Title: BCAR3 (Fcf2 domain-containing protein) in Gallus gallus

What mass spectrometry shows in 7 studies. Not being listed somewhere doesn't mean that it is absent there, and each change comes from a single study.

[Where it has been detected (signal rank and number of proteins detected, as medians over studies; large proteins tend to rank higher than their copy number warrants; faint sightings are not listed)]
• chondrogenic micromass culture [no. 1000 of 5900 (1 study)]
• midbrain [no. 1100 of 5800 (1 study)]
• bursa of Fabricius (Gallus gallus with Reticuloendotheliosis virus) [no. 1100 of 5600 (1 study)]
• liver [no. 2400 of 5300 (1 study)]
• brain [no. 3500 of 6300 (1 study)]

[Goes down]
• day 15 vs day 1 of chondrogenic culture — chondrogenic micromass cultures from chicken embryonic limb bud chondroprogenitor cells — 3.5x (n=3)
• day 6 vs day 1 of chondrogenic culture — chondrogenic micromass cultures from chicken embryonic limb bud chondroprogenitor cells — 2.2x (n=3)

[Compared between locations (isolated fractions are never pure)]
• migrasomes (collagen) vs cell body — Gallus gallus embryo cells — 1.8x lower (n=3)
• migrasomes (trypsin) vs cell body — Gallus gallus embryo cells — 2x lower (n=2)

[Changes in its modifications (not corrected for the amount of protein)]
• S306 phosphorylation (F1N8K1): diapause (cold storage at 16 °C for about a week) vs fresh — chicken embryos (blastoderm) — 1.3x lower (n=3)
• S306 phosphorylation (F1N8K1): 4 h incubation at 37.8 °C vs diapause — chicken embryos (blastoderm) — 1.6x higher (n=3)
• S472+S475+S483 phosphorylation (F1N8K1): 4 h incubation at 37.8 °C vs diapause — chicken embryos (blastoderm) — 1.6x lower (n=3)